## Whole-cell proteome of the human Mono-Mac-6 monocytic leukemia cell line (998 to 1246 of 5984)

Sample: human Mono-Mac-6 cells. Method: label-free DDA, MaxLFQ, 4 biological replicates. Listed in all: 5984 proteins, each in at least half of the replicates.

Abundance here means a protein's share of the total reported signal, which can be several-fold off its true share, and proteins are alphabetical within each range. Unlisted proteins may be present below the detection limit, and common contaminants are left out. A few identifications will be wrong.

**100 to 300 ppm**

| symbol | accession | protein |
| --- | --- | --- |
| ACAD9 | Q9H845 | Complex I assembly factor ACAD9, mitochondrial |
| ACP1 | P24666 | Low molecular weight phosphotyrosine protein phosphatase |
| ACTL6A | O96019 | Actin-like protein 6A |
| AFG3L2 | Q9Y4W6 | Mitochondrial inner membrane m-AAA protease component AFG3L2 |
| AIP | O00170 | AH receptor-interacting protein |
| AKR1B1 | P15121 | Aldo-keto reductase family 1 member B1 |
| AP2A2 | O94973 | AP-2 complex subunit alpha-2 |
| AP2B1 | P63010 | AP-2 complex subunit beta |
| AP3D1 | O14617 | AP-3 complex subunit delta-1 |
| APMAP | Q9HDC9 | Adipocyte plasma membrane-associated protein |
| ARGLU1 | Q9NWB6 | Arginine and glutamate-rich protein 1 |
| ARPC5L | Q9BPX5 | Actin-related protein 2/3 complex subunit 5-like protein |
| ATG7 | O95352 | Ubiquitin-like modifier-activating enzyme ATG7 |
| ATP5F1D | P30049 | ATP synthase F(1) complex subunit delta, mitochondrial |
| ATP5IF1 | Q9UII2 | ATPase inhibitor, mitochondrial |
| ATP6V1C1 | P21283 | V-type proton ATPase subunit C 1 |
| ATP6V1E1 | P36543 | V-type proton ATPase subunit E 1 |
| ATP6V1G1 | O75348 | V-type proton ATPase subunit G 1 |
| BAG2 | O95816 | BAG family molecular chaperone regulator 2 |
| BAZ1A | Q9NRL2 | Bromodomain adjacent to zinc finger domain protein 1A |
| BCCIP | Q9P287 | BRCA2 and CDKN1A-interacting protein |
| BLVRA | P53004 | Biliverdin reductase A |
| BOLA2 | Q9H3K6 | BolA-like protein 2 |
| CAB39 | Q9Y376 | Calcium-binding protein 39 |
| CAPNS1 | P04632 | Calpain small subunit 1 |
| CASP1 | P29466 | Caspase-1 |
| CCDC47 | Q96A33 | PAT complex subunit CCDC47 |
| CDV3 | Q9UKY7 | Protein CDV3 homolog |
| CEBPZ | Q03701 | CCAAT/enhancer-binding protein zeta |
| CELF2 | O95319 | CUGBP Elav-like family member 2 |
| CHMP4B | Q9H444 | Charged multivesicular body protein 4b |
| CIP29 | Q567R9 | CIP29 protein |
| CLUH | O75153 | Clustered mitochondria protein homolog |
| CMPK1 | P30085 | UMP-CMP kinase |
| CNN2 | Q99439 | Calponin-2 |
| CNOT1 | A5YKK6 | CCR4-NOT transcription complex subunit 1 |
| COMT | P21964 | Catechol O-methyltransferase |
| COPE | O14579 | Coatomer subunit epsilon |
| COPS2 | P61201 | COP9 signalosome complex subunit 2 |
| CORO1C | Q9ULV4 | Coronin-1C |
| COTL1 | Q14019 | Coactosin-like protein |
| COX5B | P10606 | Cytochrome c oxidase subunit 5B, mitochondrial |
| CPSF2 | Q9P2I0 | Cleavage and polyadenylation specificity factor subunit 2 |
| CSK | P41240 | Tyrosine-protein kinase CSK |
| CTSA | P10619 | Lysosomal protective protein |
| CYB5R3 | P00387 | NADH-cytochrome b5 reductase 3 |
| DAP | P51397 | Death-associated protein 1 |
| DCPS | Q96C86 | m7GpppX diphosphatase |
| DCXR | Q7Z4W1 | L-xylulose reductase |
| DDX23 | Q9BUQ8 | Probable ATP-dependent RNA helicase DDX23 |
| DDX42 | Q86XP3 | ATP-dependent RNA helicase DDX42 |
| DDX6 | P26196 | Probable ATP-dependent RNA helicase DDX6 |
| DECR1 | Q16698 | 2,4-dienoyl-CoA reductase [(3E)-enoyl-CoA-producing], mitochondrial |
| DIAPH2 | O60879 | Protein diaphanous homolog 2 |
| DNAJA2 | O60884 | DnaJ homolog subfamily A member 2 |
| DNAJB11 | Q9UBS4 | DnaJ homolog subfamily B member 11 |
| DNAJC9 | Q8WXX5 | DnaJ homolog subfamily C member 9 |
| DOCK10 | Q96BY6 | Dedicator of cytokinesis protein 10 |
| DPP7 | Q9UHL4 | Dipeptidyl peptidase 2 |
| DYNC1I2 | Q13409 | Cytoplasmic dynein 1 intermediate chain 2 |
| DYNC1LI1 | Q9Y6G9 | Cytoplasmic dynein 1 light intermediate chain 1 |
| EHD1 | Q9H4M9 | EH domain-containing protein 1 |
| EIF1AY | O14602 | Eukaryotic translation initiation factor 1A, Y-chromosomal |
| EIF2A | Q9BY44 | Eukaryotic translation initiation factor 2A |
| EIF6 | P56537 | Eukaryotic translation initiation factor 6 |
| EMC1 | Q8N766 | ER membrane protein complex subunit 1 |
| EMD | P50402 | Emerin |
| ENSA | O43768 | Alpha-endosulfine |
| ERMP1 | Q7Z2K6 | Endoplasmic reticulum metallopeptidase 1 |
| EWSR1 | Q01844 | RNA-binding protein EWS |
| EXOC4 | Q96A65 | Exocyst complex component 4 |
| EXOSC10 | Q01780 | Exosome complex component 10 |
| FAM120A | Q9NZB2 | Constitutive coactivator of PPAR-gamma-like protein 1 |
| FDFT1 | P37268 | Squalene synthase |
| FLII | Q13045 | Protein flightless-1 homolog |
| FLOT2 | Q14254 | Flotillin-2 |
| FTSJ3 | Q8IY81 | pre-rRNA 2'-O-ribose RNA methyltransferase FTSJ3 |
| GALK1 | P51570 | Galactokinase |
| GAPVD1 | Q14C86 | GTPase-activating protein and VPS9 domain-containing protein 1 |
| GFPT1 | Q06210 | Glutamine--fructose-6-phosphate aminotransferase [isomerizing] 1 |
| GIGYF2 | Q6Y7W6 | GRB10-interacting GYF protein 2 |
| GLB1 | P16278 | Beta-galactosidase |
| GLG1 | Q92896 | Golgi apparatus protein 1 |
| GLO1 | Q04760 | Lactoylglutathione lyase |
| GNG5 | P63218 | Guanine nucleotide-binding protein G(I)/G(S)/G(O) subunit gamma-5 |
| GSS | P48637 | Glutathione synthetase |
| GSTK1 | Q9Y2Q3 | Glutathione S-transferase kappa 1 |
| GYS1 | P13807 | Glycogen [starch] synthase, muscle |
| H3C1 | P68431 | Histone H3.1 |
| HARS1 | P12081 | Histidine--tRNA ligase, cytoplasmic |
| HLA-B | P01889 | HLA class I histocompatibility antigen, B alpha chain |
| HMGCS1 | Q01581 | Hydroxymethylglutaryl-CoA synthase, cytoplasmic |
| HPRT1 | P00492 | Hypoxanthine-guanine phosphoribosyltransferase |
| HSD17B12 | Q53GQ0 | Very-long-chain 3-oxoacyl-CoA reductase |
| HSP90AB2P | Q58FF8 | Putative heat shock protein HSP 90-beta 2 |
| ILK | Q13418 | Scaffold protein ILK |
| IQGAP2 | Q13576 | Ras GTPase-activating-like protein IQGAP2 |
| ITGB1 | P05556 | Integrin beta-1 |
| ITPA | Q9BY32 | Inosine triphosphate pyrophosphatase |
| KLC1 | Q07866 | Kinesin light chain 1 |
| LYPLA2 | O95372 | Acyl-protein thioesterase 2 |
| MADD | Q8WXG6 | MAP kinase-activating death domain protein |
| MAN2C1 | Q9NTJ4 | Alpha-mannosidase 2C1 |
| MAP2K2 | P36507 | Dual specificity mitogen-activated protein kinase kinase 2 |
| MAPK1 | P28482 | Mitogen-activated protein kinase 1 |
| MDC1 | Q14676 | Mediator of DNA damage checkpoint protein 1 |
| MDN1 | Q9NU22 | Midasin |
| METAP1 | P53582 | Methionine aminopeptidase 1 |
| MRTO4 | Q9UKD2 | mRNA turnover protein 4 homolog |
| MTAP | Q13126 | S-methyl-5'-thioadenosine phosphorylase |
| MTHFD2 | P13995 | Bifunctional methylenetetrahydrofolate dehydrogenase/cyclohydrolase, mitochondrial |
| NAA10 | P41227 | N-alpha-acetyltransferase 10 |
| NAA50 | Q9GZZ1 | N-alpha-acetyltransferase 50 |
| NAXE | Q8NCW5 | NAD(P)H-hydrate epimerase |
| NCAPH | Q15003 | Condensin complex subunit 2 |
| NCBP1 | Q09161 | Nuclear cap-binding protein subunit 1 |
| NCF1/NCF1B/NCF1C | P14598 | Neutrophil cytosol factor 1 |
| NDUFB10 | O96000 | NADH dehydrogenase [ubiquinone] 1 beta subcomplex subunit 10 |
| NDUFS3 | O75489 | NADH dehydrogenase [ubiquinone] iron-sulfur protein 3, mitochondrial |
| NMT1 | P30419 | Glycylpeptide N-tetradecanoyltransferase 1 |
| NOP2 | P46087 | 28S rRNA (cytosine(4447)-C(5))-methyltransferase |
| NPLOC4 | Q8TAT6 | Nuclear protein localization protein 4 homolog |
| NPM3 | O75607 | Nucleoplasmin-3 |
| NRDC | O43847 | Nardilysin |
| NUP133 | Q8WUM0 | Nuclear pore complex protein Nup133 |
| NUP153 | P49790 | Nuclear pore complex protein Nup153 |
| NUP155 | O75694 | Nuclear pore complex protein Nup155 |
| NUP50 | Q9UKX7 | Nuclear pore complex protein Nup50 |
| OCIAD1 | Q9NX40 | OCIA domain-containing protein 1 |
| P3H1 | Q32P28 | Prolyl 3-hydroxylase 1 |
| PACSIN2 | Q9UNF0 | Protein kinase C and casein kinase substrate in neurons protein 2 |
| PCM1 | Q15154 | Pericentriolar material 1 protein |
| PDAP1 | Q13442 | 28 kDa heat- and acid-stable phosphoprotein |
| PDCD4 | Q53EL6 | Programmed cell death protein 4 |
| PDCD5 | O14737 | Programmed cell death protein 5 |
| PDS5B | Q9NTI5 | Sister chromatid cohesion protein PDS5 homolog B |
| PDXK | O00764 | Pyridoxal kinase |
| PEPD | P12955 | Xaa-Pro dipeptidase |
| PFDN1 | O60925 | Prefoldin subunit 1 |
| PFDN2 | Q9UHV9 | Prefoldin subunit 2 |
| PFDN5 | Q99471 | Prefoldin subunit 5 |
| PFDN6 | O15212 | Prefoldin subunit 6 |
| PLAA | Q9Y263 | Phospholipase A-2-activating protein |
| PLOD3 | O60568 | Multifunctional procollagen lysine hydroxylase and glycosyltransferase LH3 |
| PMPCB | O75439 | Mitochondrial-processing peptidase subunit beta |
| PNPO | Q9NVS9 | Pyridoxine-5'-phosphate oxidase |
| PNPT1 | Q8TCS8 | Polyribonucleotide nucleotidyltransferase 1, mitochondrial |
| POLD1 | P28340 | DNA polymerase delta catalytic subunit |
| POLR2A | P24928 | DNA-directed RNA polymerase II subunit RPB1 |
| POLR2B | P30876 | DNA-directed RNA polymerase II subunit RPB2 |
| POMP | Q9Y244 | Proteasome maturation protein |
| PPID | Q08752 | Peptidyl-prolyl cis-trans isomerase D |
| PPIF | P30405 | Peptidyl-prolyl cis-trans isomerase F, mitochondrial |
| PPP3CA | Q08209 | Protein phosphatase 3 catalytic subunit alpha |
| PPP5C | P53041 | Serine/threonine-protein phosphatase 5 |
| PPP6R3 | Q5H9R7 | Serine/threonine-protein phosphatase 6 regulatory subunit 3 |
| PPT1 | P50897 | Palmitoyl-protein thioesterase 1 |
| PRKAR1A | P10644 | cAMP-dependent protein kinase type I-alpha regulatory subunit |
| PRKAR2A | P13861 | cAMP-dependent protein kinase type II-alpha regulatory subunit |
| PRKCD | Q05655 | Protein kinase C delta type |
| PRMT5 | O14744 | Protein arginine N-methyltransferase 5 |
| PSAT1 | Q9Y617 | Phosphoserine aminotransferase |
| PSMD4 | P55036 | 26S proteasome non-ATPase regulatory subunit 4 |
| PSMD8 | P48556 | 26S proteasome non-ATPase regulatory subunit 8 |
| PSME3 | P61289 | Proteasome activator complex subunit 3 |
| PTK2B | Q14289 | Protein-tyrosine kinase 2-beta |
| RAB3GAP1 | Q15042 | Rab3 GTPase-activating protein catalytic subunit |
| RAB3GAP2 | Q9H2M9 | Rab3 GTPase-activating protein non-catalytic subunit |
| RAD50 | Q92878 | DNA repair protein RAD50 |
| RAP1GDS1 | P52306 | Rap1 GTPase-GDP dissociation stimulator 1 |
| RBM28 | Q9NW13 | RNA-binding protein 28 |
| RNF213 | Q63HN8 | E3 ubiquitin-protein ligase RNF213 |
| RPA1 | P27694 | Replication protein A 70 kDa DNA-binding subunit |
| RPA2 | P15927 | Replication protein A 32 kDa subunit |
| RRP1 | P56182 | Ribosomal RNA processing protein 1 homolog A |
| RRP12 | Q5JTH9 | RRP12-like protein |
| RRP1B | Q14684 | Ribosomal RNA processing protein 1 homolog B |
| RTRAF | Q9Y224 | RNA transcription, translation and transport factor protein |
| RUFY1 | Q96T51 | RUN and FYVE domain-containing protein 1 |
| SACM1L | Q9NTJ5 | Phosphatidylinositol-3-phosphatase SAC1 |
| SAP18 | O00422 | Histone deacetylase complex subunit SAP18 |
| SARS1 | P49591 | Serine--tRNA ligase, cytoplasmic |
| SEC13 | P55735 | Protein SEC13 homolog |
| SEC16A | O15027 | Protein transport protein Sec16A |
| SEC22B | O75396 | Vesicle-trafficking protein SEC22b |
| SEC24C | P53992 | Protein transport protein Sec24C |
| SEC61B | P60468 | Protein transport protein Sec61 subunit beta |
| SERPINB2 | P05120 | Plasminogen activator inhibitor 2 |
| SERPINB8 | P50452 | Serpin B8 |
| SGTA | O43765 | Small glutamine-rich tetratricopeptide repeat-containing protein alpha |
| SLC1A5 | Q15758 | Neutral amino acid transporter B(0) |
| SLC25A24 | Q6NUK1 | Mitochondrial adenyl nucleotide antiporter SLC25A24 |
| SLC25A3 | Q00325 | Solute carrier family 25 member 3 |
| SLTM | Q9NWH9 | SAFB-like transcription modulator |
| SMU1 | Q2TAY7 | WD40 repeat-containing protein SMU1 |
| SNRPD1 | P62314 | Small nuclear ribonucleoprotein Sm D1 |
| SNRPD3 | P62318 | Small nuclear ribonucleoprotein Sm D3 |
| SNRPG/SNRPGP15 | P62308 | Small nuclear ribonucleoprotein G |
| SNU13 | P55769 | NHP2-like protein 1 |
| SNX1 | Q13596 | Sorting nexin-1 |
| SNX2 | O60749 | Sorting nexin-2 |
| SOD2 | P04179 | Superoxide dismutase [Mn], mitochondrial |
| SORD | Q00796 | Sorbitol dehydrogenase |
| SPART | Q8N0X7 | Spartin |
| SRCAP | Q6ZRS2 | Helicase SRCAP |
| SRRM1 | Q8IYB3 | Serine/arginine repetitive matrix protein 1 |
| SRSF9 | Q13242 | Serine/arginine-rich splicing factor 9 |
| STIM1 | Q13586 | Stromal interaction molecule 1 |
| STK10 | O94804 | Serine/threonine-protein kinase 10 |
| STK26 | Q9P289 | Serine/threonine-protein kinase 26 |
| SUPT5H | O00267 | Transcription elongation factor SPT5 |
| SUPT6H | Q7KZ85 | Transcription elongation factor SPT6 |
| SURF4 | O15260 | Surfeit locus protein 4 |
| SWAP70 | Q9UH65 | Switch-associated protein 70 |
| SYMPK | Q92797 | Symplekin |
| TAOK3 | Q9H2K8 | Serine/threonine-protein kinase TAO3 |
| THOC2 | Q8NI27 | THO complex subunit 2 |
| TIAL1 | Q01085 | Nucleolysin TIAR |
| TIMM13 | Q9Y5L4 | Mitochondrial import inner membrane translocase subunit Tim13 |
| TIMM50 | Q3ZCQ8 | Mitochondrial import inner membrane translocase subunit TIM50 |
| TIPRL | O75663 | TIP41-like protein |
| TMA7 | Q9Y2S6 | Translation machinery-associated protein 7 |
| TMED10 | P49755 | Transmembrane emp24 domain-containing protein 10 |
| TMEM33 | P57088 | Transmembrane protein 33 |
| TMPO | P42166 | Lamina-associated polypeptide 2, isoform alpha |
| TMX2 | Q9Y320 | Thioredoxin-related transmembrane protein 2 |
| TOMM40 | O96008 | Mitochondrial import receptor subunit TOM40 homolog |
| TRIM4 | Q9C037 | E3 ubiquitin-protein ligase TRIM4 |
| TSNAX | Q99598 | Translin-associated protein X |
| TTLL12 | Q14166 | Tubulin--tyrosine ligase-like protein 12 |
| TXLNA | P40222 | Alpha-taxilin |
| TYMP | P19971 | Thymidine phosphorylase |
| TYMS | P04818 | Thymidylate synthase |
| UBE2D3/UBE2D2 | P61077 | Ubiquitin-conjugating enzyme E2 D3 |
| UBE2K | P61086 | Ubiquitin-conjugating enzyme E2 K |
| UBQLN1 | Q9UMX0 | Ubiquilin-1 |
| UBXN7 | O94888 | UBX domain-containing protein 7 |
| UCHL3 | P15374 | Ubiquitin carboxyl-terminal hydrolase isozyme L3 |
| UCHL5 | Q5LJA5 | Ubiquitin carboxyl-terminal hydrolase |
| UQCRFS1/UQCRFS1P1 | P47985 | Cytochrome b-c1 complex subunit Rieske, mitochondrial |
| UQCRH | P07919 | Cytochrome b-c1 complex subunit 6, mitochondrial |
| USP39 | Q53GS9 | Ubiquitin carboxyl-terminal hydrolase 39 |
| USP5 | P45974 | Ubiquitin carboxyl-terminal hydrolase 5 |
| USP9X | Q93008 | Ubiquitin carboxyl-terminal hydrolase 9X |
| VASP | P50552 | Vasodilator-stimulated phosphoprotein |
| VAV1 | P15498 | Proto-oncogene vav |
| VPS4B | O75351 | Vacuolar protein sorting-associated protein 4B |
| WDR12 | Q9GZL7 | Ribosome biogenesis protein WDR12 |
| YWHAH | Q04917 | 14-3-3 protein eta |